== Rattus norvegicus Aptx Aprataxin ==

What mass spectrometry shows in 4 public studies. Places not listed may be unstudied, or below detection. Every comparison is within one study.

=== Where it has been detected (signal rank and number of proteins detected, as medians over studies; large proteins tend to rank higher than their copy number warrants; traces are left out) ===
* NR8383 cells  rank 2900 of 6000 (1 study)
* spermatids  rank 2700 of 4200 (1 study)
* INS-1E cells  rank 5200 of 10000 (1 study)

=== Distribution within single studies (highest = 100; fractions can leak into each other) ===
* fractions of INS-1E cells: membranes 100, whole 35, nucleus 19, cytoplasm 9

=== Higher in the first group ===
* membrane-enriched fraction of rat L6 myoblast cell line differentiated into myotubes | 1 day of differentiation vs undifferentiated myoblasts | 1.3-fold (n=3)
* membrane-enriched fraction of rat L6 myoblast cell line differentiated into myotubes | 3 days of differentiation vs undifferentiated myoblasts | 1.9-fold (n=3)
* membrane-enriched fraction of rat L6 myoblast cell line differentiated into myotubes | 7-day myotubes vs undifferentiated myoblasts | 2-fold (n=3)

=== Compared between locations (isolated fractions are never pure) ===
* Rattus norvegicus INS-1E cells | cytoplasm vs total lysate | 4.8-fold lower (n=3)
* Rattus norvegicus INS-1E cells | membrane fraction vs total lysate | 2.2-fold higher (n=3)
* Rattus norvegicus INS-1E cells | nucleus vs total lysate | 1.9-fold lower (n=3)